Zinc finger CCCH-type antiviral protein 1 (Zc3hav1), Mus musculus (entries 1 to 180 of 361)

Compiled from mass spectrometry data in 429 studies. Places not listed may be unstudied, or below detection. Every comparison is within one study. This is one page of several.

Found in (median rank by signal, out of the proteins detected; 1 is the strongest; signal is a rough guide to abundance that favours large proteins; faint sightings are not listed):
MH22a cells | #340 of 6300 (1 study)
activated CD4+ T cells | #390 of 4600 (2 studies, 330 to 440)
B16-F10 cells | #540 of 7400 (1 study)
induced regulatory T cells | #480 of 3800 (1 study)
Th2 cells | #680 of 7200 (2 studies, 360 to 1000)
B16 cells | #660 of 5600 (1 study)
ML-1 cells | #770 of 7000 (1 study)
lymph node T cells | #850 of 7000 (1 study)
intestine | #920 of 7600 (3 studies, 660 to 3400)
NSC-34 cells | #890 of 6300 (1 study)
bone marrow inflammatory monocytes | #930 of 6700 (1 study)
naive CD4+ T cells | #670 of 3500 (4 studies, 160 to 1200)
liver sinusoidal endothelial cells | #950 of 6500 (1 study)
blood progenitor cells | #1100 of 8300 (1 study)
N9 microglia | #990 of 6300 (1 study)
activated B cells | #1100 of 7800 (2 studies, 1000 to 1200)
naive CD8+ T cells | #860 of 4700 (2 studies, 810 to 910)
cytotoxic T cells | #1000 of 6600 (5 studies, 920 to 1100)
MIN6 cells | #970 of 5600 (2 studies, 600 to 1300)
immortalized macrophages | #760 of 3400 (2 studies, 520 to 1000)
mIMCD-3 cells | #930 of 5100 (2 studies, 650 to 1200)
cecal submucosal edema | #610 of 2100 (1 study)
CD8+ T cells | #1100 of 6500 (15 studies, middle half 820 to 1300)
MutuDC cells | #1100 of 6400 (1 study)
B cells | #1100 of 6000 (3 studies, 840 to 1100)
colon epithelium (Mus musculus with Citrobacter rodentium) | #1100 of 6300 (1 study)
T cells | #1000 of 5100 (4 studies, 650 to 1500)
T-cell blasts | #920 of 4100 (1 study)
hepatoma cells | #1300 of 8600 (1 study)
reticulocytes | #650 of 2000 (1 study)
Ba/F3 cells | #1100 of 4900 (3 studies, 910 to 1100)
skin fibroblasts | #1100 of 5400 (1 study)
CD4+ T cells | #1300 of 6600 (8 studies, middle half 1200 to 1400)
spleen B cells | #1200 of 5900 (2 studies, 1200 to 1300)
AML cells | #1200 of 5600 (1 study)
bone marrow monocytes | #1100 of 4100 (1 study)
mast cells | #1300 of 6600 (1 study)
lineage-negative bone marrow cells | #1100 of 4000 (1 study)
LLC cells | #1300 of 5500 (1 study)
kidney medullary cells | #1100 of 4200 (1 study)
KP-1 cells | #1000 of 3600 (1 study)
blood basophils | #1100 of 3700 (1 study)
preCFU-E bone marrow progenitors | #1200 of 4400 (1 study)
BMA3.1A7 cells | #1300 of 5500 (1 study)
bone marrow neutrophils | #1200 of 4000 (3 studies, 1100 to 1700)
cancer-associated fibroblasts | #1400 of 5500 (1 study)
pre-B cells | #1000 of 3100 (1 study)
Hepa 1-6 cells | #1600 of 7800 (1 study)
activated splenocytes | #1300 of 5000 (1 study)
Th17 cells | #1300 of 4600 (2 studies, 900 to 1600)
BV-2 cells | #1500 of 6100 (4 studies, 1100 to 2900)
thymus | #1700 of 7800 (3 studies, 1000 to 1900)
bone marrow pro/pre-B cells | #1300 of 4200 (1 study)
J774A.1 cells | #1500 of 5900 (1 study)
C2C12 cells | #1600 of 6100 (2 studies, 1100 to 2000)
KPK cells | #1200 of 3700 (1 study)
natural killer cells | #1400 of 4600 (2 studies, 940 to 1800)
glomeruli | #2000 of 9700 (1 study)
colon (Mus musculus with Citrobacter rodentium) | #1400 of 4700 (1 study)
liver endothelial cells | #1300 of 4100 (1 study)
bone marrow | #1700 of 6200 (3 studies, 1200 to 2700)
Hoxb8-derived macrophages | #1500 of 5100 (2 studies, 880 to 2100)
Paneth cells (Mus musculus with Salmonella enterica) | #1400 of 4600 (1 study)
spleen T cells | #1200 of 3300 (1 study)
NIH-3T3 cells | #1600 of 5300 (6 studies, 570 to 2600)
Paneth cells | #1500 of 4600 (1 study)
splenic CD4+ T cells | #900 of 1700 (1 study)
RAW264.7 cells | #1500 of 4900 (5 studies, 870 to 2000)
leukemia stem cells | #1700 of 6100 (2 studies, 1300 to 2100)
IMG microglial cells | #2000 of 7700 (2 studies, 1900 to 2000)
spleen | #1800 of 6300 (12 studies, middle half 1500 to 2000)
lung tumor-derived cells | #950 of 1800 (1 study)
lung adenocarcinoma cells | #1700 of 5500 (1 study)
muscle satellite cells | #1200 of 2700 (1 study)
Neuro-2a cells | #1900 of 6900 (3 studies, 1600 to 2200)
lung neutrophils | #1500 of 4000 (2 studies, 1400 to 1600)
immortalized bone marrow-derived macrophages | #1600 of 4400 (5 studies, 1500 to 1900)
bone marrow-derived macrophages | #1700 of 5100 (11 studies, middle half 1200 to 2200)
fibroblasts | #1700 of 4800 (1 study)
lung tumor | #1700 of 5000 (2 studies, 960 to 2400)
MPC3 cells | #1200 of 2500 (1 study)
ileum | #1900 of 6100 (1 study)
preMegE bone marrow progenitors | #1600 of 4200 (1 study)
CLU177 cells | #1600 of 4100 (1 study)
blood myeloid cells | #1900 of 6000 (1 study)
pancreatic cancer cells | #2100 of 7100 (1 study)
embryonic fibroblasts | #2000 of 6400 (22 studies, middle half 1700 to 2300)
intestinal crypts | #1500 of 3800 (2 studies, 1100 to 1900)
marginal zone B cells | #1700 of 4900 (1 study)
splenic marginal zone B cells | #1700 of 4900 (1 study)
γδT17 cells | #1900 of 6100 (1 study)
pericytes | #1800 of 5000 (1 study)
peritoneal exudate cells | #1700 of 4700 (1 study)
MEF cells | #1800 of 5100 (1 study)
LM3 cells | #1900 of 5800 (1 study)
small intestine epithelium | #1700 of 4200 (2 studies, 1600 to 1700)
spinal cord macrophages | #2300 of 8400 (1 study)
macrophages | #1900 of 5500 (2 studies, 1800 to 2000)
femur | #2000 of 6200 (1 study)
calvaria | #1700 of 4600 (1 study)
small cell lung cancer cells | #2000 of 5700 (1 study)
hepatocytes | #1600 of 3900 (5 studies, 1200 to 2600)
colon epithelial cells | #1800 of 4700 (5 studies, 730 to 2400)
peritoneal mast cells | #1800 of 4700 (1 study)
proximal colon | #2100 of 5900 (1 study)
glomerular endothelial cells | #1800 of 4000 (1 study)
subcutaneous adipose tissue | #2600 of 8700 (1 study)
Hoxb8-FL cells | #1400 of 2600 (1 study)
pelvis | #2200 of 6100 (1 study)
forearm bone | #2200 of 6400 (1 study)
small intestine | #2200 of 6000 (2 studies, 1700 to 2600)
preosteoclasts | #2100 of 5600 (1 study)
TtT/GF cells | #1200 of 2000 (1 study)
splenic red pulp macrophages | #2300 of 6400 (1 study)
distal colon | #2200 of 6000 (1 study)
jejunum | #2100 of 5400 (3 studies, 2000 to 2800)
sublingual gland | #1800 of 3900 (1 study)
visceral adipose tissue | #2300 of 6400 (2 studies, 2000 to 2600)
synovial fluid cells | #1600 of 3100 (1 study)
lung | #2300 of 6300 (15 studies, middle half 1900 to 2800)
blastocyst | #1900 of 4400 (3 studies, 1700 to 2800)
activated T cells | #1400 of 2300 (1 study)
E0771 cells | #2200 of 6000 (1 study)
lung fibroblasts | #2400 of 7100 (1 study)
gastric epithelial cells | #1900 of 4400 (1 study)
paw skin | #2500 of 6900 (2 studies, 2300 to 2700)
cortical astrocytes | #2400 of 6500 (1 study)
primary hepatocytes | #2100 of 4900 (2 studies, 1900 to 2200)
submandibular gland | #1800 of 3900 (1 study)
left atrium | #2200 of 5500 (1 study)
osteoclasts | #1800 of 3400 (1 study)
microglia | #2400 of 6100 (8 studies, middle half 2400 to 2600)
liver | #2200 of 5200 (67 studies, middle half 1500 to 2500)
pancreatic islets | #2400 of 5900 (5 studies, 1800 to 3000)
CT26 cells | #1400 of 2100 (1 study)
large intestine | #2700 of 7300 (1 study)
hematopoietic progenitor cells | #2600 of 6600 (1 study)
bEnd.3 cells | #2300 of 5300 (2 studies, 2100 to 2600)
cortical thymic epithelial cells | #1700 of 2900 (1 study)
embryonic stem cells | #2400 of 5500 (18 studies, middle half 1700 to 2800)
CGR8 cells | #2500 of 6000 (1 study)
round spermatids | #2800 of 7000 (1 study)
glomerulus | #2600 of 6300 (3 studies, 2100 to 3000)
ovary | #2700 of 6900 (2 studies, 2000 to 3400)
intestinal epithelial cells | #2800 of 7300 (1 study)
peritoneal macrophages | #2700 of 6800 (1 study)
bone marrow-derived dendritic cells | #1900 of 3200 (1 study)
pluripotent stem cells | #2800 of 7000 (1 study)
alveolar type 2 cells | #2100 of 3700 (1 study)
cultured microglia | #2900 of 7000 (1 study)
colon | #2300 of 4400 (8 studies, middle half 1800 to 2600)
pancreatic cancer organoids | #2500 of 5100 (1 study)
mesangial cells | #2100 of 3500 (1 study)
Hoxb8 progenitor cells | #2400 of 4800 (1 study)
adipose tissue | #2900 of 6500 (1 study)
muscle | #2100 of 3500 (1 study)
epididymal white adipose tissue | #2800 of 6200 (3 studies, 1500 to 3300)
stomach | #3200 of 7700 (3 studies, 3200 to 4300)
gonadal adipose tissue | #2900 of 6400 (1 study)
GT1-7 cells | #2400 of 4200 (1 study)
Hoxb8-derived neutrophils | #2300 of 3900 (1 study)
intestinal organoids | #2700 of 5300 (2 studies, 2200 to 3200)
cecum | #2400 of 4200 (1 study)
thoracic aorta | #3300 of 7900 (1 study)
3T3-L1 adipocytes | #2100 of 3000 (1 study)
iKras PDAC cells | #2700 of 5100 (1 study)
subcutaneous white adipose tissue | #3000 of 6100 (3 studies, 2500 to 3300)
AML12 cells | #2400 of 4100 (3 studies, 2000 to 2500)
gonadal white adipocytes | #3400 of 7600 (1 study)
Pfa1 cells | #2400 of 4100 (1 study)
primary myoblasts | #2700 of 5000 (2 studies, 2100 to 3300)
heart left ventricle | #2800 of 5000 (1 study)
heart | #2900 of 5700 (4 studies, 2300 to 4200)
spinal cord | #3300 of 6900 (1 study)
kidney tubules | #3000 of 5600 (1 study)
podocytes | #3000 of 5500 (2 studies, 2400 to 3600)
right atrium | #3000 of 5500 (2 studies, 2400 to 3600)
brown adipose tissue | #3200 of 6000 (4 studies, 1900 to 3600)
right ventricle | #3000 of 5100 (1 study)
forebrain | #3600 of 7600 (1 study)